Title: Zymomonas mobilis ZMO1336 (Transcriptional regulator, LysR family)

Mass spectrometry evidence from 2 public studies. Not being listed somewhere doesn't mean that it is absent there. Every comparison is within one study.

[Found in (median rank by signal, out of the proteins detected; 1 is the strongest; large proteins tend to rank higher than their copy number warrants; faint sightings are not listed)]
  cultured cells | rank 1000 of 1600 (1 study)

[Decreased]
  Zymomonas mobilis ZM4 cells grown in rich medium with glucose; aerobic vs anaerobic growth, rich medium, growth phase: 2-fold (n=3)
  Zymomonas mobilis ZM4 cells grown in rich medium with glucose; aerobic vs anaerobic growth, rich medium, stationary phase: 1.5-fold (n=3)
  Zymomonas mobilis ZM4 cells grown in minimal medium with glucose vs Zymomonas mobilis ZM4 cells grown in rich medium with glucose; minimal vs rich medium, anaerobic, growth phase: 2-fold (n=3)